# Protein abundance in human H1688 small cell lung cancer cells expressing ZsGreen (rows 1–361 of 2166)

H1688 is a human small cell lung cancer cell line. These cells carried a lentiviral vector expressing only the green fluorescent protein ZsGreen, were sorted for fluorescence, and were grown in light SILAC medium as the control for an ADAM12S overexpression experiment. Proteins from whole-cell lysates were digested, fractionated and measured by LC-MS/MS.

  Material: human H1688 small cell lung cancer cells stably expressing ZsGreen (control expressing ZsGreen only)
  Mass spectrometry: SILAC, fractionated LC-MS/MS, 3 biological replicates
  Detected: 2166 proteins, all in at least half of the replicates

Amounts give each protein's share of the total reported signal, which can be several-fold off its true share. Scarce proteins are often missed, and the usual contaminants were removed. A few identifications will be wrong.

Vimentin (VIM): 56000 ppm; Actin, cytoplasmic 1 (ACTB): 43000 ppm; Heat shock protein HSP 90-alpha (HSP90AA1): 29000 ppm; Tubulin beta-4B chain (TUBB4B): 25000 ppm; Elongation factor 1-alpha 1 (EEF1A1): 24000 ppm; Glyceraldehyde-3-phosphate dehydrogenase (GAPDH): 23000 ppm; Histone H2A type 1-J (H2AC14/H2AC12): 16000 ppm; Heat shock cognate 71 kDa protein (HSPA8): 15000 ppm; Histone H4 (H4C1): 15000 ppm; Pyruvate kinase PKM (PKM): 15000 ppm; Keratin, type II cytoskeletal 8 (KRT8): 14000 ppm; Keratin, type I cytoskeletal 18 (KRT18): 12000 ppm; Prelamin-A/C (LMNA): 12000 ppm; Tubulin alpha-1B chain (TUBA1B/TUBA4A): 11000 ppm; Alpha-actinin-4 (ACTN4): 11000 ppm; 60 kDa heat shock protein, mitochondrial (HSPD1): 9600 ppm; Nucleophosmin (NPM1): 9600 ppm; Filamin-A (FLNA): 9500 ppm; Heat shock protein HSP 90-beta (HSP90AB1): 9000 ppm; Alpha-enolase (ENO1): 8800 ppm; Peptidyl-prolyl cis-trans isomerase A (PPIA): 8400 ppm; Endoplasmic reticulum chaperone BiP (HSPA5): 8300 ppm; Elongation factor 2 (EEF2): 7000 ppm; Plectin (PLEC): 6700 ppm; Histone H2B type 2-E (H2BC21/H2BC3/H2BC17/…): 6300 ppm; 14-3-3 protein zeta/delta (YWHAZ): 6200 ppm.
Heterogeneous nuclear ribonucleoprotein A1 (HNRNPA1): 6100 ppm; Fructose-bisphosphate aldolase A (ALDOA): 6000 ppm; Heterogeneous nuclear ribonucleoproteins A2/B1 (HNRNPA2B1): 6000 ppm; Peroxiredoxin-1 (PRDX1): 5800 ppm; Annexin A2 (ANXA2/ANXA2P2): 5700 ppm; Myosin-9 (MYH9): 5300 ppm; Heterogeneous nuclear ribonucleoprotein K (HNRNPK): 5300 ppm; Triosephosphate isomerase (TPI1): 5200 ppm; Ubiquitin-ribosomal protein eS31 fusion protein (RPS27A): 4900 ppm; Endoplasmin (HSP90B1): 4800 ppm; Malate dehydrogenase, mitochondrial (MDH2): 4700 ppm; Heat shock 70 kDa protein 6 (HSPA6/HSPA7): 4700 ppm; Stress-70 protein, mitochondrial (HSPA9): 4700 ppm; L-lactate dehydrogenase B chain (LDHB): 4400 ppm; Heat shock 70 kDa protein 1B (HSPA1B/HSPA1A): 4400 ppm; Annexin A1 (ANXA1): 4300 ppm; ATP synthase F(1) complex subunit beta, mitochondrial (ATP5F1B): 4200 ppm; Neuroblast differentiation-associated protein AHNAK (AHNAK): 4200 ppm; Heterogeneous nuclear ribonucleoprotein U (HNRNPU): 4100 ppm; L-lactate dehydrogenase A chain (LDHA): 4000 ppm; Tropomyosin alpha-3 chain (TPM3): 4000 ppm; Histone H3.3 (H3-3A/H3-4): 3900 ppm; Nucleolin (NCL): 3700 ppm; Moesin (MSN): 3600 ppm; Transitional endoplasmic reticulum ATPase (VCP): 3500 ppm; Protein disulfide-isomerase A3 (PDIA3): 3500 ppm.
Fatty acid synthase (FASN): 3400 ppm; Phosphoglycerate kinase 1 (PGK1): 3200 ppm; Y-box-binding protein 1 (YBX1): 3200 ppm; Tubulin beta chain (TUBB): 3200 ppm; Histone H1.4 (H1-4/H1-3): 3100 ppm; 14-3-3 protein beta/alpha (YWHAB): 3000 ppm; Ribosomal L1 domain-containing protein 1 (RSL1D1): 3000 ppm; ATP synthase F(1) complex subunit alpha, mitochondrial (ATP5F1A): 3000 ppm; Profilin-1 (PFN1): 2900 ppm; Clathrin heavy chain 1 (CLTC): 2900 ppm; Ubiquitin carboxyl-terminal hydrolase isozyme L1 (UCHL1): 2800 ppm; T-complex protein 1 subunit beta (CCT2): 2700 ppm; Calreticulin (CALR): 2700 ppm; DNA-dependent protein kinase catalytic subunit (PRKDC): 2600 ppm; Eukaryotic initiation factor 4A-I (EIF4A1): 2600 ppm; Calnexin (CANX): 2600 ppm; 14-3-3 protein epsilon (YWHAE): 2600 ppm; Beta-actin-like protein 2 (ACTBL2): 2500 ppm; Glucose-6-phosphate isomerase (GPI): 2500 ppm; Cytoplasmic dynein 1 heavy chain 1 (DYNC1H1): 2500 ppm; High mobility group protein B1 (HMGB1): 2500 ppm; Heterogeneous nuclear ribonucleoprotein L (HNRNPL): 2500 ppm; Heterogeneous nuclear ribonucleoproteins C1/C2 (HNRNPC): 2500 ppm; Cofilin-1 (CFL1): 2500 ppm; Large ribosomal subunit protein uL4 (RPL4): 2400 ppm; Tubulin beta-6 chain (TUBB6): 2400 ppm.
T-complex protein 1 subunit theta (CCT8): 2300 ppm; Heterogeneous nuclear ribonucleoprotein M (HNRNPM): 2200 ppm; Vinculin (VCL): 2200 ppm; Proliferation-associated protein 2G4 (PA2G4): 2200 ppm; Filamin-B (FLNB): 2200 ppm; Heat shock 70 kDa protein 4 (HSPA4): 2200 ppm; Phosphoglycerate mutase 1 (PGAM1): 2200 ppm; Galectin-1 (LGALS1): 2100 ppm; Eukaryotic translation initiation factor 5A-1 (EIF5A/EIF5AL1/EIF5A2): 2100 ppm; GTP-binding nuclear protein Ran (RAN): 2000 ppm; Splicing factor, proline- and glutamine-rich (SFPQ): 2000 ppm; Chloride intracellular channel protein 1 (CLIC1): 2000 ppm; Small ribosomal subunit protein uS2 (RPSA): 1900 ppm; Large ribosomal subunit protein uL30 (RPL7): 1900 ppm; Prohibitin-2 (PHB2): 1900 ppm; Small ribosomal subunit protein uS13 (RPS18): 1900 ppm; Heterogeneous nuclear ribonucleoprotein H (HNRNPH1): 1900 ppm; Ezrin (EZR): 1800 ppm; Exportin-2 (CSE1L): 1700 ppm; Polyadenylate-binding protein 1 (PABPC1): 1700 ppm; Nucleoside diphosphate kinase B (NME2/NME2P1): 1700 ppm; Transgelin-2 (TAGLN2): 1700 ppm; T-complex protein 1 subunit gamma (CCT3): 1700 ppm; Small ribosomal subunit protein eS4, X isoform (RPS4X/RPS4Y2): 1700 ppm; Heterogeneous nuclear ribonucleoprotein Q (SYNCRIP): 1700 ppm; Elongation factor 1-delta (EEF1D): 1600 ppm.
Histone H1.5 (H1-5): 1600 ppm; Large ribosomal subunit protein eL13 (RPL13): 1600 ppm; Elongation factor Tu, mitochondrial (TUFM): 1600 ppm; Large ribosomal subunit protein uL18 (RPL5): 1600 ppm; Spliceosome RNA helicase DDX39B (DDX39B): 1600 ppm; Alpha-actinin-1 (ACTN1): 1600 ppm; Thioredoxin (TXN): 1500 ppm; Poly(rC)-binding protein 1 (PCBP1): 1500 ppm; Large ribosomal subunit protein uL3 (RPL3): 1500 ppm; Protein disulfide-isomerase (P4HB): 1500 ppm; Small ribosomal subunit protein RACK1 (RACK1): 1500 ppm; UDP-N-acetylhexosamine pyrophosphorylase (UAP1): 1500 ppm; Small ribosomal subunit protein uS3 (RPS3): 1400 ppm; Glucosidase 2 subunit beta (PRKCSH): 1400 ppm; Nucleosome assembly protein 1-like 1 (NAP1L1): 1400 ppm; T-complex protein 1 subunit alpha (TCP1): 1400 ppm; Elongation factor 1-gamma (EEF1G): 1400 ppm; T-complex protein 1 subunit zeta (CCT6A): 1300 ppm; Heterogeneous nuclear ribonucleoprotein A3 (HNRNPA3): 1300 ppm; T-complex protein 1 subunit epsilon (CCT5): 1300 ppm; Polypyrimidine tract-binding protein 1 (PTBP1): 1300 ppm; Tryptophan--tRNA ligase, cytoplasmic (WARS1): 1300 ppm; Fatty acid-binding protein 5 (FABP5): 1300 ppm; Large ribosomal subunit protein eL6 (RPL6): 1300 ppm; Small ribosomal subunit protein eS8 (RPS8): 1300 ppm; Protein SET (SET/SETSIP): 1300 ppm.
Non-POU domain-containing octamer-binding protein (NONO): 1300 ppm; RNA-binding protein FUS (FUS): 1300 ppm; High mobility group protein HMG-I/HMG-Y (HMGA1): 1300 ppm; ADP/ATP translocase 3 (SLC25A6): 1300 ppm; ATP-dependent RNA helicase A (DHX9): 1300 ppm; 14-3-3 protein theta (YWHAQ): 1200 ppm; Small ribosomal subunit protein eS1 (RPS3A): 1200 ppm; Flavin reductase (NADPH) (BLVRB): 1200 ppm; Adenosylhomocysteinase (AHCY): 1200 ppm; Heterogeneous nuclear ribonucleoprotein D0 (HNRNPD): 1200 ppm; Large ribosomal subunit protein eL8 (RPL7A): 1200 ppm; Eukaryotic translation initiation factor 4H (EIF4H): 1200 ppm; Small ribosomal subunit protein eS6 (RPS6): 1200 ppm; Transketolase (TKT): 1200 ppm; Peptidyl-prolyl cis-trans isomerase B (PPIB): 1200 ppm; Prohibitin 1 (PHB1): 1200 ppm; Neutral alpha-glucosidase AB (GANAB): 1200 ppm; Glycine--tRNA ligase (GARS1): 1200 ppm; RNA-binding protein 8A (RBM8A): 1200 ppm; Ubiquitin-like modifier-activating enzyme 1 (UBA1): 1200 ppm; Importin subunit beta-1 (KPNB1): 1200 ppm; Superoxide dismutase [Cu-Zn] (SOD1): 1200 ppm; Large ribosomal subunit protein P2 (RPLP2): 1200 ppm; Heterogeneous nuclear ribonucleoprotein U-like protein 1 (HNRNPUL1): 1200 ppm; Large ribosomal subunit protein uL10 (RPLP0): 1100 ppm; Lamin-B1 (LMNB1): 1100 ppm.
Barrier-to-autointegration factor (BANF1): 1100 ppm; Adenosine 5'-monophosphoramidase HINT1 (HINT1): 1100 ppm; 10 kDa heat shock protein, mitochondrial (HSPE1): 1100 ppm; Non-selective voltage-gated ion channel VDAC1 (VDAC1): 1100 ppm; Aspartate--tRNA ligase, cytoplasmic (DARS1): 1100 ppm; Tubulin alpha-1A chain (TUBA1A/TUBA3E): 1000 ppm; Protein S100-A11 (S100A11): 1000 ppm; SERPINE1 mRNA-binding protein 1 (SERBP1): 1000 ppm; Ras GTPase-activating-like protein IQGAP1 (IQGAP1): 1000 ppm; Interleukin enhancer-binding factor 3 (ILF3): 1000 ppm; G antigen 13 (GAGE13/GAGE2D/GAGE2E/…): 1000 ppm; Protein disulfide-isomerase A4 (PDIA4): 1000 ppm; T-complex protein 1 subunit eta (CCT7): 1000 ppm; Small ribosomal subunit protein eS7 (RPS7): 990 ppm; Acyl-CoA-binding protein (DBI): 970 ppm; Amino acid transporter heavy chain SLC3A2 (SLC3A2): 970 ppm; Perilipin-3 (PLIN3): 970 ppm; X-ray repair cross-complementing protein 5 (XRCC5): 970 ppm; Adenylyl cyclase-associated protein 1 (CAP1): 960 ppm; Large ribosomal subunit protein eL19 (RPL19): 960 ppm; A-kinase anchor protein 12 (AKAP12): 950 ppm; Stress-induced-phosphoprotein 1 (STIP1): 950 ppm; Heterogeneous nuclear ribonucleoprotein A/B (HNRNPAB): 940 ppm; Heterogeneous nuclear ribonucleoprotein A0 (HNRNPA0): 920 ppm; Nuclear migration protein nudC (NUDC): 920 ppm; Far upstream element-binding protein 2 (KHSRP): 920 ppm.
Eukaryotic translation initiation factor 2 subunit 1 (EIF2S1): 910 ppm; X-ray repair cross-complementing protein 6 (XRCC6): 910 ppm; Reticulon-4 (RTN4): 900 ppm; Bifunctional glutamate/proline--tRNA ligase (EPRS1): 900 ppm; Probable ATP-dependent RNA helicase DDX5 (DDX5): 900 ppm; Ras GTPase-activating protein-binding protein 1 (G3BP1): 900 ppm; T-complex protein 1 subunit delta (CCT4): 900 ppm; Large ribosomal subunit protein uL22 (RPL17): 890 ppm; Protein disulfide-isomerase A6 (PDIA6): 890 ppm; Heat shock protein 105 kDa (HSPH1): 880 ppm; Matrin-3 (MATR3): 860 ppm; Peroxiredoxin-6 (PRDX6): 860 ppm; Eukaryotic translation initiation factor 2 subunit 2 (EIF2S2): 860 ppm; Calmodulin-3 (CALM3/CALM2/CALM1): 850 ppm; C-1-tetrahydrofolate synthase, cytoplasmic (MTHFD1): 840 ppm; Large ribosomal subunit protein uL16 (RPL10): 830 ppm; Proteasome subunit alpha type-5 (PSMA5): 830 ppm; Prostaglandin E synthase 3 (PTGES3): 830 ppm; Annexin A5 (ANXA5): 830 ppm; Nascent polypeptide-associated complex subunit alpha (NACA): 820 ppm; Large ribosomal subunit protein uL11 (RPL12): 810 ppm; Serine/arginine-rich splicing factor 1 (SRSF1): 810 ppm; Small ribosomal subunit protein uS11 (RPS14): 810 ppm; Melanoma-associated antigen 4 (MAGEA4): 800 ppm; Tubulin-folding cofactor B (TBCB): 790 ppm; High mobility group protein HMGI-C (HMGA2): 790 ppm.
Activator of 90 kDa heat shock protein ATPase homolog 1 (AHSA1): 790 ppm; Poly(rC)-binding protein 2 (PCBP2): 790 ppm; Non-selective voltage-gated ion channel VDAC2 (VDAC2): 780 ppm; Arginine--tRNA ligase, cytoplasmic (RARS1): 780 ppm; Tubulin beta-8 chain (TUBB8): 770 ppm; Talin-1 (TLN1): 760 ppm; Large ribosomal subunit protein uL23 (RPL23A): 750 ppm; Small ribosomal subunit protein eS17 (RPS17): 730 ppm; Large ribosomal subunit protein eL30 (RPL30): 720 ppm; Eukaryotic translation initiation factor 3 subunit B (EIF3B): 710 ppm; Eukaryotic translation initiation factor 3 subunit A (EIF3A): 710 ppm; Large ribosomal subunit protein eL21 (RPL21): 700 ppm; Dolichyl-diphosphooligosaccharide--protein glycosyltransferase subunit 1 (RPN1): 700 ppm; RNA-binding motif protein, X chromosome (RBMX/RBMXL1): 700 ppm; Far upstream element-binding protein 1 (FUBP1): 690 ppm; Large ribosomal subunit protein uL15 (RPL27A): 690 ppm; Small ribosomal subunit protein uS17 (RPS11): 690 ppm; Large ribosomal subunit protein uL2 (RPL8): 690 ppm; Large ribosomal subunit protein eL27 (RPL27): 680 ppm; Interleukin enhancer-binding factor 2 (ILF2): 680 ppm; Small ribosomal subunit protein uS10 (RPS20): 660 ppm; Large ribosomal subunit protein eL31 (RPL31): 660 ppm; Glutamate dehydrogenase 1, mitochondrial (GLUD1): 660 ppm; Translationally-controlled tumor protein (TPT1): 660 ppm; 14-3-3 protein gamma (YWHAG): 650 ppm; Nucleolar RNA helicase 2 (DDX21): 650 ppm.
Large ribosomal subunit protein eL22 (RPL22): 650 ppm; Ran-specific GTPase-activating protein (RANBP1): 650 ppm; Transcription intermediary factor 1-beta (TRIM28): 640 ppm; rRNA 2'-O-methyltransferase fibrillarin (FBL): 640 ppm; Isoleucine--tRNA ligase, cytoplasmic (IARS1): 640 ppm; Small ribosomal subunit protein eS19 (RPS19): 630 ppm; Aspartate aminotransferase, mitochondrial (GOT2): 630 ppm; Large ribosomal subunit protein eL14 (RPL14): 630 ppm; Myosin light polypeptide 6 (MYL6): 630 ppm; Methionine--tRNA ligase, cytoplasmic (MARS1): 620 ppm; Small ribosomal subunit protein eS12 (RPS12): 620 ppm; Heat shock protein beta-1 (HSPB1): 610 ppm; Inosine-5'-monophosphate dehydrogenase 2 (IMPDH2): 610 ppm; Leucine-rich PPR motif-containing protein, mitochondrial (LRPPRC): 610 ppm; Large ribosomal subunit protein uL1 (RPL10A): 610 ppm; Eukaryotic translation initiation factor 3 subunit J (EIF3J): 610 ppm; RuvB-like 2 (RUVBL2): 600 ppm; Small ribosomal subunit protein uS15 (RPS13): 590 ppm; ATP-dependent RNA helicase DDX3X (DDX3X/DDX3Y): 590 ppm; Large ribosomal subunit protein uL14 (RPL23): 590 ppm; Hepatoma-derived growth factor (HDGF): 580 ppm; Nucleolar protein 58 (NOP58): 580 ppm; Small ribosomal subunit protein uS9 (RPS16): 580 ppm; Histone H2A.V (H2AZ2/H2AZ1): 580 ppm; Insulin-like growth factor 2 mRNA-binding protein 1 (IGF2BP1): 580 ppm; Protein CDV3 homolog (CDV3): 570 ppm.
Leucine-rich repeat-containing protein 59 (LRRC59): 570 ppm; Elongation factor 1-beta (EEF1B2): 570 ppm; Eukaryotic translation initiation factor 3 subunit C (EIF3C/EIF3CL): 560 ppm; Peptidyl-prolyl cis-trans isomerase FKBP4 (FKBP4): 560 ppm; Lysine--tRNA ligase (KARS1): 560 ppm; Large ribosomal subunit protein uL5 (RPL11): 560 ppm; Trifunctional purine biosynthetic protein adenosine-3 (GART): 550 ppm; Phosphoserine aminotransferase (PSAT1): 540 ppm; Peroxiredoxin-4 (PRDX4): 540 ppm; Heterogeneous nuclear ribonucleoprotein H3 (HNRNPH3): 530 ppm; Small ribosomal subunit protein uS5 (RPS2): 530 ppm; Macrophage migration inhibitory factor (MIF): 530 ppm; Large ribosomal subunit protein eL18 (RPL18): 530 ppm; Cystatin-B (CSTB): 530 ppm; Tropomyosin alpha-4 chain (TPM4): 520 ppm; Parkinson disease protein 7 (PARK7): 520 ppm; F-actin-capping protein subunit alpha-1 (CAPZA1): 510 ppm; Glutathione S-transferase omega-1 (GSTO1): 510 ppm; Vasodilator-stimulated phosphoprotein (VASP): 510 ppm; RuvB-like 1 (RUVBL1): 510 ppm; Prothymosin alpha (PTMA): 510 ppm; Fascin (FSCN1): 510 ppm; SUMO-activating enzyme subunit 2 (UBA2): 510 ppm; Large ribosomal subunit protein eL28 (RPL28): 510 ppm; Hypoxanthine-guanine phosphoribosyltransferase (HPRT1): 500 ppm; Small ribosomal subunit protein uS7 (RPS5): 500 ppm.
Myristoylated alanine-rich C-kinase substrate (MARCKS): 500 ppm; Large ribosomal subunit protein eL15 (RPL15): 500 ppm; Hypoxia up-regulated protein 1 (HYOU1): 500 ppm; WD repeat-containing protein 1 (WDR1): 500 ppm; Coactosin-like protein (COTL1): 500 ppm; Ubiquitin carboxyl-terminal hydrolase 14 (USP14): 500 ppm; High mobility group protein B2 (HMGB2): 500 ppm; LIM and SH3 domain protein 1 (LASP1): 500 ppm; Protein AHNAK2 (AHNAK2): 490 ppm; Thioredoxin reductase 1, cytoplasmic (TXNRD1): 490 ppm; 3-hydroxyacyl-CoA dehydrogenase type-2 (HSD17B10): 490 ppm; Valine--tRNA ligase (VARS1): 490 ppm; Proteasome subunit alpha type-1 (PSMA1): 480 ppm; Splicing factor 3B subunit 2 (SF3B2): 480 ppm; Heterogeneous nuclear ribonucleoprotein F (HNRNPF): 480 ppm; Lupus La protein (SSB): 480 ppm; Solute carrier family 25 member 3 (SLC25A3): 470 ppm; Small nuclear ribonucleoprotein Sm D3 (SNRPD3): 470 ppm; Extended synaptotagmin-1 (ESYT1): 470 ppm; Puromycin-sensitive aminopeptidase (NPEPPS): 460 ppm; Proteasome subunit alpha type-7 (PSMA7): 460 ppm; Bifunctional purine biosynthesis protein ATIC (ATIC): 460 ppm; Eukaryotic translation initiation factor 3 subunit G (EIF3G): 460 ppm; Large ribosomal subunit protein eL36 (RPL36): 460 ppm; Small ribosomal subunit protein uS8 (RPS15A): 450 ppm; Small ribosomal subunit protein eS27 (RPS27): 450 ppm.
Calcyclin-binding protein (CACYBP): 450 ppm; Actin-related protein 2/3 complex subunit 3 (ARPC3): 450 ppm; Phosphatidylethanolamine-binding protein 1 (PEBP1): 440 ppm; Large ribosomal subunit protein uL13 (RPL13A/RPL13AP3): 440 ppm; THO complex subunit 4 (ALYREF): 440 ppm; B-cell receptor-associated protein 31 (BCAP31): 440 ppm; Mitochondrial import receptor subunit TOM40 homolog (TOMM40): 440 ppm; Single-stranded DNA-binding protein, mitochondrial (SSBP1): 440 ppm; Ubiquitin-like protein ISG15 (ISG15): 440 ppm; Staphylococcal nuclease domain-containing protein 1 (SND1): 430 ppm; Tubulin-specific chaperone A (TBCA): 430 ppm; Y-box-binding protein 3 (YBX3): 430 ppm; Eukaryotic translation initiation factor 6 (EIF6): 430 ppm; Alanine--tRNA ligase, cytoplasmic (AARS1): 430 ppm; Transportin-1 (TNPO1): 430 ppm; Asparagine--tRNA ligase, cytoplasmic (NARS1): 430 ppm; Calumenin (CALU): 420 ppm; Serine/threonine-protein phosphatase PP1-alpha catalytic subunit (PPP1CA): 420 ppm; Programmed cell death protein 5 (PDCD5): 420 ppm; Lactoylglutathione lyase (GLO1): 420 ppm; Actin-related protein 3 (ACTR3): 410 ppm; DNA replication licensing factor MCM7 (MCM7): 410 ppm; Myoferlin (MYOF): 410 ppm; Large ribosomal subunit protein eL24 (RPL24): 410 ppm; Stathmin (STMN1): 400 ppm; Small ribosomal subunit protein uS4 (RPS9): 400 ppm.
Poly(U)-binding-splicing factor PUF60 (PUF60): 400 ppm; Tyrosine--tRNA ligase, cytoplasmic (YARS1): 400 ppm; ATP-dependent DNA helicase Q1 (RECQL): 400 ppm; Calpain small subunit 1 (CAPNS1): 400 ppm; Pre-mRNA-processing factor 19 (PRPF19): 390 ppm; Aminoacyl tRNA synthase complex-interacting multifunctional protein 1 (AIMP1): 390 ppm; ATP-citrate synthase (ACLY): 390 ppm; Serpin H1 (SERPINH1): 390 ppm; U1 small nuclear ribonucleoprotein 70 kDa (SNRNP70): 390 ppm; Small ribosomal subunit protein eS25 (RPS25): 390 ppm; Microtubule-associated protein 4 (MAP4): 390 ppm; Trifunctional enzyme subunit alpha, mitochondrial (HADHA): 380 ppm; Large ribosomal subunit protein uL6 (RPL9): 380 ppm; CD44 antigen (CD44): 380 ppm; SUMO-activating enzyme subunit 1 (SAE1): 380 ppm; Rab GDP dissociation inhibitor beta (GDI2): 380 ppm; Apoptosis-inducing factor 1, mitochondrial (AIFM1): 380 ppm; Tubulin beta-3 chain (TUBB3): 380 ppm; Small nuclear ribonucleoprotein Sm D2 (SNRPD2): 380 ppm; Eukaryotic translation initiation factor 5B (EIF5B): 380 ppm; Regulator of nonsense transcripts 1 (UPF1): 380 ppm; Eukaryotic translation initiation factor 4 gamma 1 (EIF4G1): 370 ppm; Transferrin receptor protein 1 (TFRC): 370 ppm.

The most abundant proteins are typical of a cultured cell line: cytoskeletal actin and tubulin, glycolytic enzymes, chaperones and histones. Vimentin ranks first, alongside the epithelial keratins 8 and 18. The cancer/testis antigen GAGE6 is detected, as is common in tumour lines.